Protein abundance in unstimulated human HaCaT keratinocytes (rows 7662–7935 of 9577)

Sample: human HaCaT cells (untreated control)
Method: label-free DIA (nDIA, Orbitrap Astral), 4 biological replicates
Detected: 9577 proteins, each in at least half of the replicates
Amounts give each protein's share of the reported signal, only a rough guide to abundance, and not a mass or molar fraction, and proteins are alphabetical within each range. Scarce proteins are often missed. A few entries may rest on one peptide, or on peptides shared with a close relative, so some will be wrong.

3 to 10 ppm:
ATP-binding cassette sub-family A member 2 (ABCA2)
Protein ABHD13 (ABHD13)
Aryl hydrocarbon receptor repressor (AHRR)
Androgen-induced gene 1 protein (AIG1)
Aldehyde dehydrogenase family 3 member B2 (ALDH3B2)
ALS2 C-terminal-like protein (ALS2CL)
AMMECR1-like protein (AMMECR1L)
C->U-editing enzyme APOBEC-2 (APOBEC2)
Brefeldin A-inhibited guanine nucleotide-exchange protein 3 (ARFGEF3)
Rho guanine nucleotide exchange factor 26 (ARHGEF26)
ADP-ribosylation factor-like protein 10 (ARL10)
Single-strand DNA endonuclease ASTE1 (ASTE1)
Cyclic AMP-dependent transcription factor ATF-6 alpha (ATF6)
Atlastin-1 (ATL1)
N-acetyllactosaminide beta-1,3-N-acetylglucosaminyltransferase 3 (B3GNT3)
Beta-1,4-galactosyltransferase 5 (B4GALT5)
Bcl-2-like protein 2 (BCL2L2)
BCLAF1 and THRAP3 family member 3 (BCLAF3)
Biogenesis of lysosome-related organelles complex 1 subunit 4 (BLOC1S4)
Golgin-45 (BLZF1)
Bone morphogenetic protein receptor type-2 (BMPR2)
Mitotic checkpoint serine/threonine-protein kinase BUB1 (BUB1)
Uncharacterized protein C1orf226 (C1orf226)
C2 domain-containing protein 3 (C2CD3)
UPF0538 protein C2orf76 (C2orf76)
Putative uncharacterized protein C3orf49 (C3orf49)
Bombesin receptor-activated protein C6orf89 (C6orf89)
Coiled-coil domain-containing protein 120 (CCDC120)
Coiled-coil domain-containing protein 167 (CCDC167)
Cdc42 effector protein 5 (CDC42EP5)
Cyclin-dependent kinase 10 (CDK10)
Cyclin-dependent kinase 18 (CDK18)
Cyclin-dependent kinase inhibitor 1B (CDKN1B)
Centromere protein K (CENPK)
Centromere protein T (CENPT)
Centrin-3 (CETN3)
E3 ubiquitin-protein ligase CHFR (CHFR)
Cysteine-rich hydrophobic domain-containing protein 2 (CHIC2)
Calcium and integrin-binding protein 1 (CIB1)
Cbp/p300-interacting transactivator 4 (CITED4)
Dual specificity protein kinase CLK2 (CLK2)
Circadian locomoter output cycles protein kaput (CLOCK)
Protein cornichon homolog 1 (CNIH1)
Collagen alpha-1(VI) chain (COL6A1)
Copine-8 (CPNE8)
DNA-directed RNA polymerase III subunit RPC9 (CRCP)
Chondroitin sulfate N-acetylgalactosaminyltransferase 2 (CSGALNACT2)
Carboxy-terminal domain RNA polymerase II polypeptide A small phosphatase 2 (CTDSP2)
Transmembrane ascorbate-dependent reductase CYB561 (CYB561)
DALR anticodon-binding domain-containing protein 3 (DALRD3)
Death-associated protein kinase 2 (DAPK2)
Death-associated protein-like 1 (DAPL1)
DDB1- and CUL4-associated factor 4 (DCAF4)
DNA damage-inducible transcript 4 protein (DDIT4)
DENN domain-containing protein 1A (DENND1A)
Protein DENND6A (DENND6A)
GATOR1 complex protein DEPDC5 (DEPDC5)
Dematin (DMTN)
Protein DOP1A (DOP1A)
Dual serine/threonine and tyrosine protein kinase (DSTYK)
Dystrobrevin alpha (DTNA)
tRNA-uridine aminocarboxypropyltransferase 1 (DTWD1)
Dual specificity protein phosphatase 14 (DUSP14)
Ectodysplasin-A receptor-associated adapter protein (EDARADD)
EGF-containing fibulin-like extracellular matrix protein 1 (EFEMP1)
Endosome-associated-trafficking regulator 1 (ENTR1)
Band 4.1-like protein 4B (EPB41L4B)
DNA excision repair protein ERCC-8 (ERCC8)
Electron transfer flavoprotein regulatory factor 1 (ETFRF1)
Protein eva-1 homolog A (EVA1A)
Exostosin-1 (EXT1)
F-box/WD repeat-containing protein 5 (FBXW5)
Protein fem-1 homolog C (FEM1C)
Formin-1 (FMN1)
GSK-3-binding protein FRAT2 (FRAT2)
FUN14 domain-containing protein 1 (FUNDC1)
Fizzy-related protein homolog (FZR1)
GA-binding protein subunit beta-2 (GABPB2)
Neutral alpha-glucosidase C (GANC)
Dynein regulatory complex subunit 4 (GAS8)
GATA zinc finger domain-containing protein 1 (GATAD1)
Glycine amidinotransferase, mitochondrial (GATM)
Lysophospholipase D GDPD3 (GDPD3)
Glucocorticoid-induced transcript 1 protein (GLCCI1)
Transcriptional activator GLI3 (GLI3)
Vasculin-like protein 1 (GPBP1L1)
GPN-loop GTPase 2 (GPN2)
G-protein coupled receptor 161 (GPR161)
G-protein-signaling modulator 2 (GPSM2)
G protein-coupled receptor kinase 6 (GRK6)
Growth hormone-regulated TBC protein 1 (GRTP1)
Gasdermin-C (GSDMC)
General transcription factor II-I repeat domain-containing protein 1 (GTF2IRD1)
Histone H2B type 2-F (H2BC18/H2BC9)
Protein HID1 (HID1)
HLA class I histocompatibility antigen, alpha chain F (HLA-F)
Lysine-specific demethylase hairless (HR)
Putative hydroxypyruvate isomerase (HYI)
Centriolar and ciliogenesis-associated protein HYLS1 (HYLS1)
Inhibitor of Bruton tyrosine kinase (IBTK)
DNA-binding protein inhibitor ID-3 (ID3)
Intraflagellar transport protein 122 homolog (IFT122)
Intraflagellar transport protein 140 homolog (IFT140)
Intraflagellar transport protein 22 homolog (IFT22)
Intraflagellar transport protein 70B (IFT70B)
Inhibitor of nuclear factor kappa-B kinase subunit epsilon (IKBKE)
IQ domain-containing protein E (IQCE)
Insulin receptor substrate 2 (IRS2)
KICSTOR complex protein ITFG2 (ITFG2)
Integrin alpha-5 (ITGA5)
Inositol-trisphosphate 3-kinase B (ITPKB)
Protein Jade-3 (JADE3)
KATNB1-like protein 1 (KATNBL1)
Voltage-gated potassium channel subunit beta-1 (KCNAB1)
Intermediate conductance calcium-activated potassium channel protein 4 (KCNN4)
BTB/POZ domain-containing protein KCTD21 (KCTD21)
Bifunctional peptidase and arginyl-hydroxylase JMJD5 (KDM8)
Kinesin-like protein KIFC3 (KIFC3)
Krueppel-like factor 10 (KLF10)
Kelch-like protein 12 (KLHL12)
KICSTOR complex protein kaptin (KPTN)
Lysosomal-associated transmembrane protein 4B (LAPTM4B)
Lipoyl synthase, mitochondrial (LIAS)
LIM and senescent cell antigen-like-containing domain protein 2 (LIMS2)
E3 ubiquitin-protein ligase LNX (LNX1)
Leucine-rich repeat-containing protein 28 (LRRC28)
Tumor necrosis factor receptor superfamily member 3 (LTBR)
Repressor of RNA polymerase III transcription MAF1 homolog (MAF1)
Epididymis-specific alpha-mannosidase (MAN2B2)
Microtubule-associated protein 1B (MAP1B)
E3 ubiquitin-protein ligase MARCHF6 (MARCHF6)
Membrane-bound transcription factor site-2 protease (MBTPS2)
Histone-lysine N-methyltransferase MECOM (MECOM)
Mediator of RNA polymerase II transcription subunit 26 (MED26)
Myocyte-specific enhancer factor 2C (MEF2C)
Histidine protein methyltransferase 1 homolog (METTL18)
tRNA N(3)-cytidine methyltransferase METTL2A (METTL2A)
Major facilitator superfamily domain-containing protein 12 (MFSD12)
Alpha-1,6-mannosylglycoprotein 6-beta-N-acetylglucosaminyltransferase A (MGAT5)
Mid1-interacting protein 1 (MID1IP1)
Mesoderm induction early response protein 3 (MIER3)
DNA mismatch repair protein Mlh3 (MLH3)
Max-binding protein MNT (MNT)
Homeobox protein MSX-2 (MSX2)
Max-interacting protein 1 (MXI1)
Mitotic-spindle organizing protein 2A (MZT2A)
Neurobeachin (NBEA)
Neutrophil cytosol factor 1 (NCF1)
Bifunctional heparan sulfate N-deacetylase/N-sulfotransferase 1 (NDST1)
Nebulette (NEBL)
NOP protein chaperone 1 (NOPCHAP1)
Neuropilin-2 (NRP2)
One cut domain family member 2 (ONECUT2)
OTU domain-containing protein 5 (OTUD5)
Phosphoprotein associated with glycosphingolipid-enriched microdomains 1 (PAG1)
Poly(rC)-binding protein 4 (PCBP4)
Protein-L-isoaspartate O-methyltransferase domain-containing protein 2 (PCMTD2)
Proprotein convertase subtilisin/kexin type 5 (PCSK5)
Phosphatidylethanolamine N-methyltransferase (PEMT)
Protein-glucosylgalactosylhydroxylysine glucosidase (PGGHG)
Phosphatase and actin regulator 2 (PHACTR2)
PHD finger protein 12 (PHF12)
PHD finger protein 20-like protein 1 (PHF20L1)
GPI ethanolamine phosphate transferase 1 (PIGN)
Pituitary homeobox 2 (PITX2)
Polycystin-2 (PKD2)
Pleckstrin homology domain-containing family H member 3 (PLEKHH3)
Pleckstrin homology domain-containing family O member 2 (PLEKHO2)
Phospholipid phosphatase 3 (PLPP3)
Protein kinase C beta type (PRKCB)
Proline dehydrogenase 1, mitochondrial (PRODH)
Proline and serine-rich protein 3 (PROSER3)
Protein PRR14L (PRR14L)
Proline-rich protein 15-like protein (PRR15L)
Receptor-type tyrosine-protein phosphatase beta (PTPRB)
Receptor-type tyrosine-protein phosphatase U (PTPRU)
Ras-related protein Rab-2B (RAB2B)
Ras-related protein Rab-31 (RAB31)
Ras-related C3 botulinum toxin substrate 3 (RAC3)
DNA repair protein RAD51 homolog 2 (RAD51B)
Cell cycle checkpoint control protein RAD9A (RAD9A)
Rap1 GTPase-activating protein 1 (RAP1GAP)
Ras GTPase-activating protein 4 (RASA4)
Ras association domain-containing protein 7 (RASSF7)
Retinoblastoma-like protein 1 (RBL1)
Roquin-2 (RC3H2)
Required for excision 1-B domain-containing protein (REX1BD)
DNA-binding protein RFX7 (RFX7)
Rhomboid-related protein 4 (RHBDD1)
E3 ubiquitin-protein ligase RNF10 (RNF10)
E3 ubiquitin-protein ligase RNF128 (RNF128)
E3 ubiquitin-protein ligase RNF135 (RNF135)
E3 ubiquitin-protein ligase RNF167 (RNF167)
Ribonuclease P protein subunit p21 (RPP21)
Ribosomal protein S6 kinase delta-1 (RPS6KC1)
Protein S100-A7 (S100A7)
Histone deacetylase complex subunit SAP30 (SAP30)
Serologically defined colon cancer antigen 8 (SDCCAG8)
Succinate dehydrogenase assembly factor 3, mitochondrial (SDHAF3)
Succinate dehydrogenase assembly factor 4, mitochondrial (SDHAF4)
SEC14-like protein 1 (SEC14L1)
Selenocysteine insertion sequence-binding protein 2 (SECISBP2)
Semaphorin-6D (SEMA6D)
Sentrin-specific protease 2 (SENP2)
SEC14 domain and spectrin repeat-containing protein 1 (SESTD1)
Histone-lysine N-methyltransferase SETD1B (SETD1B)
Swi5-dependent recombination DNA repair protein 1 homolog (SFR1)
Shugoshin 2 (SGO2)
E3 ubiquitin-protein ligase SH3RF2 (SH3RF2)
SID1 transmembrane family member 2 (SIDT2)
MFS-type transporter SLC18B1 (SLC18B1)
Solute carrier family 26 member 6 (SLC26A6)
Solute carrier family 41 member 1 (SLC41A1)
Solute carrier family 41 member 3 (SLC41A3)
Probable RNA polymerase II nuclear localization protein SLC7A6OS (SLC7A6OS)
Mitochondrial sodium/calcium exchanger protein (SLC8B1)
Sodium/hydrogen exchanger 6 (SLC9A6)
Secreted Ly-6/uPAR domain-containing protein 2 (SLURP2)
Smoothelin (SMTN)
E3 ubiquitin-protein ligase SMURF2 (SMURF2)
Protein-lysine N-methyltransferase SMYD4 (SMYD4)
Sorting nexin-19 (SNX19)
Speckle-type POZ protein (SPOP)
Protein SREK1IP1 (SREK1IP1)
SLIT-ROBO Rho GTPase-activating protein 3 (SRGAP3)
SS18-like protein 2 (SS18L2)
Suppressor of tumorigenicity 7 protein-like (ST7L)
StAR-related lipid transfer protein 3 (STARD3)
StAR-related lipid transfer protein 5 (STARD5)
Stathmin-3 (STMN3)
STE20-related kinase adapter protein alpha (STRADA)
Striatin-interacting protein 2 (STRIP2)
Extracellular sulfatase Sulf-2 (SULF2)
TRPM8 channel-associated factor 2 (TCAF2)
Transcription elongation factor A protein 3 (TCEA3)
G/T mismatch-specific thymine DNA glycosylase (TDG)
Transcriptional enhancer factor TEF-3 (TEAD4)
Thyrotroph embryonic factor (TEF)
Telomeric repeat-binding factor 1 (TERF1)
Tubulointerstitial nephritis antigen-like (TINAGL1)
TIMELESS-interacting protein (TIPIN)
Tolloid-like protein 2 (TLL2)
Transmembrane and coiled-coil domain-containing protein 3 (TMCO3)
Transmembrane protein 59 (TMEM59)
Transmembrane protein 94 (TMEM94)
Protein Tob1 (TOB1)
Thymocyte selection-associated high mobility group box protein TOX (TOX)
Two pore channel protein 1 (TPCN1)
TNF receptor-associated factor 4 (TRAF4)
Tripartite motif-containing protein 59 (TRIM59)
tRNA methyltransferase 10 homolog A (TRMT10A)
tRNA:m(4)X modification enzyme TRM13 homolog (TRMT13)
tRNA selenocysteine 1-associated protein 1 (TRNAU1AP)
TSC22 domain family protein 2 (TSC22D2)
Tetratricopeptide repeat protein 14 (TTC14)
Protein tweety homolog 2 (TTYH2)
Thioredoxin-like protein 4B (TXNL4B)
Ubiquitin domain-containing protein 1 (UBTD1)
UL16-binding protein 3 (ULBP3)
WD repeat and FYVE domain-containing protein 2 (WDFY2)
WD repeat-containing protein 35 (WDR35)
Zinc finger and BTB domain-containing protein 38 (ZBTB38)
Zinc finger CCCH domain-containing protein 3 (ZC3H3)
Palmitoyltransferase ZDHHC12 (ZDHHC12)
Palmitoyltransferase ZDHHC4 (ZDHHC4)
Zinc finger protein 1 homolog (ZFP1)
Zinc fingers and homeoboxes protein 1 (ZHX1)
Zinc fingers and homeoboxes protein 2 (ZHX2)
Zinc finger protein 142 (ZNF142)
Zinc finger protein 462 (ZNF462)
Zinc finger protein 511 (ZNF511)
Zinc finger protein 675 (ZNF675)
Zinc finger protein 691 (ZNF691)
Zinc finger protein 770 (ZNF770)